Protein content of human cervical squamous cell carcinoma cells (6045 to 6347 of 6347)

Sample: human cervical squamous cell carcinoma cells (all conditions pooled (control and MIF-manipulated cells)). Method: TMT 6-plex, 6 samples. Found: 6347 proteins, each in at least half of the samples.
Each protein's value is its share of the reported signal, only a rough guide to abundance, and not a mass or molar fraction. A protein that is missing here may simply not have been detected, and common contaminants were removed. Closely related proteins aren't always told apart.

Histone H2B type 1-J (H2BC11): 8.1 ppm; Homeobox and leucine zipper protein Homez (HOMEZ): 8.1 ppm; E3 ubiquitin-protein ligase LRSAM1 (LRSAM1): 8 ppm; DmX-like protein 2 (DMXL2): 8 ppm; Rab11 family-interacting protein 2 (RAB11FIP2): 8 ppm; Transmembrane and coiled-coil domain-containing protein 4 (TMCO4): 8 ppm; Cytoplasmic dynein 2 intermediate chain 2 (DYNC2I2): 7.9 ppm; ER membrane protein complex subunit 4 (EMC4): 7.9 ppm.
Transmembrane protein 59 (TMEM59): 7.9 ppm; NBEA: 7.9 ppm; GPSM1: 7.9 ppm; Heterogeneous nuclear ribonucleoprotein A1-like 3 (HNRNPA1L3): 7.8 ppm; Neurofilament heavy polypeptide (NEFH): 7.8 ppm; Calcium-binding and coiled-coil domain-containing protein 1 (CALCOCO1): 7.8 ppm; DISP complex protein LRCH3 (LRCH3): 7.8 ppm; StAR-related lipid transfer protein 5 (STARD5): 7.7 ppm.
Fanconi anemia group B protein (FANCB): 7.7 ppm; Guanosine-3',5'-bis(diphosphate) 3'-pyrophosphohydrolase MESH1 (HDDC3): 7.7 ppm; DUSP12: 7.7 ppm; N6-Methyl-AMP deaminase (MAPDA): 7.6 ppm; Transcription factor E2F1 (E2F1): 7.6 ppm; LIM domain-containing protein 1 (LIMD1): 7.6 ppm; RAB11-binding protein RELCH (RELCH): 7.6 ppm; Ubiquitin-like modifier-activating enzyme 7 (UBA7): 7.6 ppm.
Polyphosphoinositide phosphatase (FIG4): 7.6 ppm; AL035461.3: 7.6 ppm; Nuclear receptor subfamily 2 group C member 1 (NR2C1): 7.6 ppm; Centrosomal protein of 83 kDa (CEP83): 7.6 ppm; SH3KBP1-binding protein 1 (SHKBP1): 7.5 ppm; Protein ECT2 (ECT2): 7.5 ppm; Sodium/hydrogen exchanger 9B2 (SLC9B2): 7.5 ppm; Kinase suppressor of Ras 2 (KSR2): 7.5 ppm.
CARD16: 7.5 ppm; MIT domain-containing protein 1 (MITD1): 7.4 ppm; Pleckstrin homology domain-containing family F member 1 (PLEKHF1): 7.4 ppm; Protein angel homolog 1 (ANGEL1): 7.4 ppm; Uncharacterized protein ZSWIM9 (ZSWIM9): 7.4 ppm; PPA2: 7.4 ppm; Centrosome-associated protein CEP250 (CEP250): 7.4 ppm; Cyclin-dependent kinase 3 (CDK3): 7.4 ppm.
SOSS complex subunit B1 (NABP2): 7.4 ppm; Protein salvador homolog 1 (SAV1): 7.4 ppm; Polyprenol dehydrogenase (DHRSX): 7.3 ppm; FAST kinase domain-containing protein 5, mitochondrial (FASTKD5): 7.3 ppm; Male-specific lethal 1 homolog (MSL1): 7.3 ppm; DNA polymerase kappa (POLK): 7.3 ppm; Inositol 1,4,5-trisphosphate receptor-interacting protein (ITPRIP): 7.3 ppm; Trimethylguanosine synthase (TGS1): 7.2 ppm.
Iron-sulfur cluster assembly 2 homolog, mitochondrial (ISCA2): 7.2 ppm; Progesterone-induced-blocking factor 1 (PIBF1): 7.2 ppm; Disheveled-associated activator of morphogenesis 1 (DAAM1): 7.2 ppm; E3 ubiquitin-protein ligase RNF170 (RNF170): 7.1 ppm; Major facilitator superfamily domain-containing protein 8 (MFSD8): 7.1 ppm; Ubiquitin-protein ligase E3B (UBE3B): 7.1 ppm; Protein FAM241B (FAM241B): 7.1 ppm; Zinc finger protein 804A (ZNF804A): 7.1 ppm.
ITGA6: 7.1 ppm; Protein N-terminal asparagine amidohydrolase (NTAN1): 7.1 ppm; AMPD2: 7.1 ppm; SUMO-conjugating enzyme UBC9 (UBE2I): 7.1 ppm; Sodium-independent sulfate anion transporter (SLC26A11): 7.1 ppm; Tripartite motif-containing protein 14 (TRIM14): 7.1 ppm; D-glutamate cyclase, mitochondrial (DGLUCY): 7 ppm; Protein transport protein Sec61 subunit alpha isoform 2 (SEC61A2): 7 ppm.
TUBB6: 7 ppm; ABI2: 7 ppm; GON-4-like protein (GON4L): 6.9 ppm; Biorientation of chromosomes in cell division protein 1 (BOD1): 6.9 ppm; Glutamine amidotransferase-like class 1 domain-containing protein 1 (GATD1): 6.9 ppm; Chloride intracellular channel protein 5 (CLIC5): 6.9 ppm; Tetratricopeptide repeat protein 14 (TTC14): 6.9 ppm; Beta-actin-like protein 2 (ACTBL2): 6.9 ppm.
Methylmalonic aciduria type A protein, mitochondrial (MMAA): 6.9 ppm; Probable phospholipid-transporting ATPase IIB (ATP9B): 6.9 ppm; VDAC1: 6.8 ppm; Phosphatidylinositol N-acetylglucosaminyltransferase subunit A (PIGA): 6.8 ppm; Myosin-4 (MYH4): 6.8 ppm; AC129492.4: 6.8 ppm; Casein kinase I isoform alpha (CSNK1A1): 6.8 ppm; Insulin receptor substrate 2 (IRS2): 6.7 ppm.
Zinc finger homeobox protein 3 (ZFHX3): 6.7 ppm; FHF complex subunit HOOK-interacting protein 1A (FHIP1A): 6.7 ppm; OTU domain-containing protein 1 (OTUD1): 6.7 ppm; Serine/threonine-protein phosphatase 2A regulatory subunit B'' subunit gamma (PPP2R3C): 6.6 ppm; Intestinal-type alkaline phosphatase (ALPI): 6.5 ppm; POC1 centriolar protein homolog B (POC1B): 6.5 ppm; Transcription factor IIIB 90 kDa subunit (BRF1): 6.5 ppm; ZNF507: 6.5 ppm.
G2 and S phase-expressed protein 1 (GTSE1): 6.5 ppm; INO80: 6.5 ppm; Armadillo repeat-containing protein 7 (ARMC7): 6.4 ppm; EH domain-binding protein 1-like protein 1 (EHBP1L1): 6.4 ppm; TNF receptor-associated factor 6 (TRAF6): 6.4 ppm; Cyclic AMP-dependent transcription factor ATF-7 (ATF7): 6.4 ppm; RPS7: 6.4 ppm; TBC1 domain family member 25 (TBC1D25): 6.3 ppm.
DNA dC->dU-editing enzyme APOBEC-3F (APOBEC3F): 6.3 ppm; HDAC7: 6.3 ppm; Calmodulin-regulated spectrin-associated protein 3 (CAMSAP3): 6.3 ppm; ABCE1: 6.3 ppm; Exportin-6 (XPO6): 6.3 ppm; Serine/threonine-protein kinase TAO2 (TAOK2): 6.2 ppm; Selenide, water dikinase 2 (SEPHS2): 6.2 ppm; Nuclear receptor coactivator 3 (NCOA3): 6.2 ppm.
6-phosphofructo-2-kinase/fructose-2,6-bisphosphatase 4 (PFKFB4): 6.2 ppm; Transcription factor Dp-2 (TFDP2): 6.2 ppm; CASK: 6.1 ppm; 5-aminolevulinate synthase, non-specific, mitochondrial (ALAS1): 6.1 ppm; Ubiquitin-conjugating enzyme E2 G1 (UBE2G1): 6.1 ppm; WASH complex subunit 2A (WASHC2A): 6.1 ppm; Zinc finger CCCH domain-containing protein 3 (ZC3H3): 6.1 ppm; Glycogen phosphorylase, muscle form (PYGM): 6.1 ppm.
UNC13B: 6.1 ppm; N-acetylgalactosaminyltransferase 7 (GALNT7): 6.1 ppm; Chondroitin sulfate synthase 2 (CHPF): 6.1 ppm; Inositol hexakisphosphate and diphosphoinositol-pentakisphosphate kinase 1 (PPIP5K1): 6 ppm; Far upstream element-binding protein 1 (FUBP1): 6 ppm; Breast carcinoma-amplified sequence 4 (BCAS4): 6 ppm; LETM1 domain-containing protein 1 (LETMD1): 5.9 ppm; Peroxisomal leader peptide-processing protease (TYSND1): 5.9 ppm.
DNA (cytosine-5)-methyltransferase 1 (DNMT1): 5.9 ppm; Neurocalcin-delta (NCALD): 5.8 ppm; Interleukin-1 receptor-associated kinase 3 (IRAK3): 5.8 ppm; Peroxisomal acyl-coenzyme A oxidase 3 (ACOX3): 5.8 ppm; Tubulin polyglutamylase TTLL5 (TTLL5): 5.8 ppm; MAD2L1-binding protein (MAD2L1BP): 5.8 ppm; Monoacylglycerol lipase ABHD6 (ABHD6): 5.8 ppm; TRAF3-interacting protein 1 (TRAF3IP1): 5.7 ppm.
Beta-galactosidase-1-like protein 2 (GLB1L2): 5.7 ppm; Choline/ethanolaminephosphotransferase 1 (CEPT1): 5.7 ppm; Telomerase Cajal body protein 1 (WRAP53): 5.7 ppm; Plexin domain-containing protein 2 (PLXDC2): 5.7 ppm; TAZ: 5.7 ppm; Cingulin (CGN): 5.7 ppm; Ribosomal protein eL42-like (RPL36AL): 5.7 ppm; Protein kinase C theta type (PRKCQ): 5.7 ppm.
NAP1L1: 5.6 ppm; ELAVL4: 5.6 ppm; Ubiquitin domain-containing protein 1 (UBTD1): 5.6 ppm; RANBP2-like and GRIP domain-containing protein 2 (RGPD2): 5.5 ppm; Serine/threonine-protein kinase WNK2 (WNK2): 5.5 ppm; Cell surface hyaluronidase CEMIP2 (CEMIP2): 5.5 ppm; SWAP70: 5.5 ppm; Dedicator of cytokinesis protein 6 (DOCK6): 5.4 ppm.
Cyclin-Y (CCNY): 5.4 ppm; Two pore channel protein 1 (TPCN1): 5.4 ppm; Sickle tail protein homolog (KIAA1217): 5.4 ppm; Zinc finger and BTB domain-containing protein 38 (ZBTB38): 5.4 ppm; Clathrin coat assembly protein AP180 (SNAP91): 5.4 ppm; Rho GTPase-activating protein 20 (ARHGAP20): 5.3 ppm; Microtubule-associated protein 1B (MAP1B): 5.3 ppm; Glutathione S-transferase C-terminal domain-containing protein (GSTCD): 5.3 ppm.
Rab proteins geranylgeranyltransferase component A 2 (CHML): 5.3 ppm; ORM1-like protein 2 (ORMDL2): 5.3 ppm; Matrix metalloproteinase-15 (MMP15): 5.2 ppm; Interferon regulatory factor 5 (IRF5): 5.2 ppm; Pyridine nucleotide-disulfide oxidoreductase domain-containing protein 2 (PYROXD2): 5.2 ppm; Protein LRATD2 (LRATD2): 5.2 ppm; GSTM2: 5.2 ppm; Glutathione S-transferase Mu 5 (GSTM5): 5.2 ppm.
Guanine nucleotide exchange protein SMCR8 (SMCR8): 5.2 ppm; Unconventional myosin-Vc (MYO5C): 5.2 ppm; UTRN: 5 ppm; OSBPL9: 5 ppm; WD repeat-containing protein WRAP73 (WRAP73): 5 ppm; Tubulin alpha-8 chain (TUBA8): 4.9 ppm; TSC22 domain family protein 2 (TSC22D2): 4.9 ppm; Kelch repeat and BTB domain-containing protein 7 (KBTBD7): 4.9 ppm.
Actin filament-associated protein 1-like 1 (AFAP1L1): 4.9 ppm; Deoxyuridine 5'-triphosphate nucleotidohydrolase, mitochondrial (DUT): 4.9 ppm; Cell cycle checkpoint protein RAD17 (RAD17): 4.8 ppm; ANKHD1: 4.8 ppm; Zinc finger MIZ domain-containing protein 1 (ZMIZ1): 4.8 ppm; Solute carrier family 22 member 15 (SLC22A15): 4.8 ppm; NAPB: 4.8 ppm; Polycomb group RING finger protein 2 (PCGF2): 4.7 ppm.
Heat shock 70 kDa protein 6 (HSPA6): 4.7 ppm; C2 domain-containing protein 2 (C2CD2): 4.7 ppm; VDAC2: 4.7 ppm; ATP11A: 4.7 ppm; AFG2-interacting ribosome maturation factor (AIRIM): 4.7 ppm; Peroxisomal ATPase PEX1 (PEX1): 4.7 ppm; Rap guanine nucleotide exchange factor 1 (RAPGEF1): 4.7 ppm; Histone H1.4 (H1-4): 4.6 ppm.
Esterase OVCA2 (OVCA2): 4.6 ppm; ADP-ribosylation factor-binding protein GGA2 (GGA2): 4.6 ppm; Spindle assembly abnormal protein 6 homolog (SASS6): 4.5 ppm; DNA repair protein RAD51 homolog 4 (RAD51D): 4.5 ppm; LDB1: 4.5 ppm; Mitochondrial pyruvate carrier 1 (MPC1): 4.4 ppm; Protein SPT2 homolog (SPTY2D1): 4.4 ppm; DCUN1D1: 4.4 ppm.
BTB/POZ domain-containing protein 1 (BTBD1): 4.4 ppm; GPN-loop GTPase 3 (GPN3): 4.4 ppm; VPS35: 4.4 ppm; ARHGAP21: 4.4 ppm; SON: 4.3 ppm; HAUS augmin-like complex subunit 7 (HAUS7): 4.3 ppm; Phosphatidylinositol 4-kinase type 2-beta (PI4K2B): 4.3 ppm; Breast cancer type 1 susceptibility protein (BRCA1): 4.3 ppm.
ZDHHC12: 4.3 ppm; Protein phosphatase 1 regulatory subunit 12B (PPP1R12B): 4.3 ppm; Histone H1.2 (H1-2): 4.2 ppm; WDR20: 4.2 ppm; Peripherin (PRPH): 4.2 ppm; RBM14-RBM4: 4.1 ppm; Transgelin-3 (TAGLN3): 4.1 ppm; E3 ubiquitin-protein ligase TRIM37 (TRIM37): 4.1 ppm.
CEP63: 4.1 ppm; Patatin-like phospholipase domain-containing protein 2 (PNPLA2): 4.1 ppm; Homeobox protein Hox-C12 (HOXC12): 4.1 ppm; Rho GTPase-activating protein 21 (ARHGAP21): 4 ppm; SART3: 4 ppm; Zinc finger protein 316 (ZNF316): 3.9 ppm; TBC1 domain family member 9 (TBC1D9): 3.9 ppm; TUBGCP5: 3.8 ppm.
Protein FAM199X (FAM199X): 3.8 ppm; AGAP1: 3.8 ppm; TENT5A: 3.7 ppm; ZMIZ2: 3.7 ppm; Coiled-coil domain-containing protein 82 (CCDC82): 3.5 ppm; AP000311.1: 3.5 ppm; cAMP-dependent protein kinase catalytic subunit beta (PRKACB): 3.4 ppm; Breast cancer anti-estrogen resistance protein 3 (BCAR3): 3.4 ppm.
Meiosis regulator and mRNA stability factor 1 (MARF1): 3.4 ppm; DNA-binding protein RFX2 (RFX2): 3.4 ppm; PRKD1: 3.3 ppm; AP-5 complex subunit zeta-1 (AP5Z1): 3.3 ppm; RAB33B: 3.3 ppm; O-phosphoseryl-tRNA(Sec) selenium transferase (SEPSECS): 3.3 ppm; Lon protease homolog 2, peroxisomal (LONP2): 3.3 ppm; Mitochondrial 2-oxodicarboxylate carrier (SLC25A21): 3.3 ppm.
CYTH3: 3.2 ppm; AAK1: 3.2 ppm; Nucleosome assembly protein 1-like 1 (NAP1L1): 3.1 ppm; Peripheral plasma membrane protein CASK (CASK): 3.1 ppm; Cadherin EGF LAG seven-pass G-type receptor 1 (CELSR1): 3.1 ppm; Pantothenate kinase 3 (PANK3): 3 ppm; ZFP1: 3 ppm; TUBB3: 3 ppm.
Serine/threonine-protein kinase N3 (PKN3): 2.9 ppm; Muscleblind-like protein 2 (MBNL2): 2.9 ppm; BTB/POZ domain-containing protein 2 (BTBD2): 2.9 ppm; Citramalyl-CoA lyase, mitochondrial (CLYBL): 2.9 ppm; Seipin (BSCL2): 2.9 ppm; PPAN: 2.8 ppm; Ubiquitin-like protein NEDD8 (NEDD8): 2.8 ppm; La-related protein 1B (LARP1B): 2.8 ppm.
Tubulin beta-1 chain (TUBB1): 2.8 ppm; tRNA 2'-phosphotransferase 1 (TRPT1): 2.7 ppm; Alpha-1-syntrophin (SNTA1): 2.7 ppm; G6PD: 2.7 ppm; AN1-type zinc finger protein 5 (ZFAND5): 2.6 ppm; All trans-polyprenyl-diphosphate synthase PDSS1 (PDSS1): 2.6 ppm; Cytochrome P450 2S1 (CYP2S1): 2.6 ppm; NTF2-related export protein 2 (NXT2): 2.6 ppm.
Nuclear receptor subfamily 4 group A member 2 (NR4A2): 2.5 ppm; AJUBA: 2.5 ppm; UDP-glucose:glycoprotein glucosyltransferase 2 (UGGT2): 2.4 ppm; Cytohesin-1 (CYTH1): 2.3 ppm; Nucleolar and coiled-body phosphoprotein 1 (NOLC1): 2.3 ppm; Inhibitor of growth protein 2 (ING2): 2.2 ppm; CAP-Gly domain-containing linker protein 4 (CLIP4): 2.2 ppm; MED13L: 2.1 ppm.
SPRYD3: 2 ppm; Cyclin-dependent kinase 14 (CDK14): 2 ppm; Cyclic AMP-dependent transcription factor ATF-2 (ATF2): 1.9 ppm; Vacuolar protein sorting-associated protein 29 (VPS29): 1.9 ppm; Dedicator of cytokinesis protein 2 (DOCK2): 1.9 ppm; ACAT1: 1.9 ppm; Muscleblind-like protein 1 (MBNL1): 1.9 ppm; VPS29: 1.9 ppm.
Acyl-CoA dehydrogenase family member 10 (ACAD10): 1.8 ppm; STARD3: 1.8 ppm; Septin-8 (SEPTIN8): 1.7 ppm; IQ calmodulin-binding motif-containing protein 1 (IQCB1): 1.7 ppm; Histone H3.1t (H3-4): 1.7 ppm; SEC14-like protein 1 (SEC14L1): 1.6 ppm; Ras-related protein Rab-33A (RAB33A): 1.6 ppm; CELF2: 1.5 ppm.
DDX5: 1.4 ppm; PDIA4: 1.4 ppm; Elongation factor 1-delta (EEF1D): 1.4 ppm; Rab11 family-interacting protein 3 (RAB11FIP3): 1.3 ppm; POTE ankyrin domain family member F (POTEF): 1.3 ppm; BAG3: 1.2 ppm; KAT6A: 1.2 ppm; Translation factor GUF1, mitochondrial (GUF1): 1.2 ppm.
Centrosomal protein of 135 kDa (CEP135): 1.2 ppm; Tyrosine-protein kinase Fgr (FGR): 1.1 ppm; RNA-binding motif protein, X-linked-like-2 (RBMXL2): 1 ppm; SEPT8: 1 ppm; Acetyl-CoA carboxylase 2 (ACACB): 0.97 ppm; Ras-related protein Rab-27B (RAB27B): 0.97 ppm; Arf-GAP with coiled-coil, ANK repeat and PH domain-containing protein 3 (ACAP3): 0.89 ppm; Guanine nucleotide-binding protein G(z) subunit alpha (GNAZ): 0.88 ppm.
Oxaloacetate tautomerase FAHD2B, mitochondrial (FAHD2B): 0.83 ppm; GSTO1: 0.81 ppm; ATXN2: 0.8 ppm; E3 SUMO-protein ligase PIAS2 (PIAS2): 0.73 ppm; AC000120.3: 0.7 ppm; Probable RNA-binding protein 23 (RBM23): 0.62 ppm; Formin-like protein 3 (FMNL3): 0.53 ppm.